cDNA FLJ12172 fis, clone MAMMA1000684, highly similar to Opioid growth factor receptor (B3KMQ6), Homo sapiens

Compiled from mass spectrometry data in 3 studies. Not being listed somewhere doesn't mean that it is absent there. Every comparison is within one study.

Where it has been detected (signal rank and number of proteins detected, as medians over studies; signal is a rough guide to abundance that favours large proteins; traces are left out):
* T24 cells  no. 2100 of 5700 (1 study)
* neutrophils  no. 1700 of 2500 (1 study)

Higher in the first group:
* triple-negative breast tumor vs matched adjacent non-tumor tissue [surgically resected breast tissue from patients with triple-negative breast cancer]: 1.6-fold (n=9)